## Fjoh_1463 – Fructose-bisphosphate aldolase in Flavobacterium johnsoniae

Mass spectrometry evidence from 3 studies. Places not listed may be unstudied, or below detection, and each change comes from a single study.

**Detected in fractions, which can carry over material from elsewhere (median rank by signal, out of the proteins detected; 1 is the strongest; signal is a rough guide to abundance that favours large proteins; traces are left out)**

- cultured cells, soluble fraction | no. 52 of 2400 (1 study)
- cultured cells, culture medium | no. 84 of 1200 (1 study)
- cultured cells, outer membrane | no. 230 of 1800 (1 study)
- cultured cells, membranes | no. 430 of 1600 (1 study)